C4B63_282g14 (Tyrosine-protein phosphatase domain-containing protein), Trypanosoma cruzi [A0A2V2UII5]

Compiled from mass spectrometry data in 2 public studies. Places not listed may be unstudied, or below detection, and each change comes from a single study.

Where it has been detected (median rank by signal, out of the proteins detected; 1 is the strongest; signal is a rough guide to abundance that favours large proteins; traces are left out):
cultured cells — #360 of 3200 (1 study)

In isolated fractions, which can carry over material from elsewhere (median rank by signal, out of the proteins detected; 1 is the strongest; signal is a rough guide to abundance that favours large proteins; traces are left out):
cultured cells, soluble fraction — #140 of 2000 (1 study)

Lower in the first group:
amastigotes vs epimastigotes — Trypanosoma cruzi Sylvio X10 amastigotes purified from infected H9-C2 cardiomyocyte cultures vs Trypanosoma cruzi Sylvio X10 epimastigotes from axenic culture — 4.4× (n=4)
cell-derived trypomastigotes vs epimastigotes — Trypanosoma cruzi Sylvio X10 cell culture-derived trypomastigotes from infected H9-C2 cardiomyocyte cultures vs Trypanosoma cruzi Sylvio X10 epimastigotes from axenic culture — 3.1× (n=4)